# HSP24.1 – 24.1 kDa heat shock protein, mitochondrial, Oryza sativa

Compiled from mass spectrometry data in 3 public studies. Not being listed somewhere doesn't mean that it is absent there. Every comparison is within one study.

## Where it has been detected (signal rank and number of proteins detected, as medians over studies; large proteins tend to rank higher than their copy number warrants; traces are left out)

- anther | #600 of 1700 (1 study)
- seed | #1200 of 6000 (1 study)
- cultured cells | #760 of 1900 (1 study)

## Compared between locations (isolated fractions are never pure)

- Oryza sativa | seed vs leaf | quantified only in seed (n=3)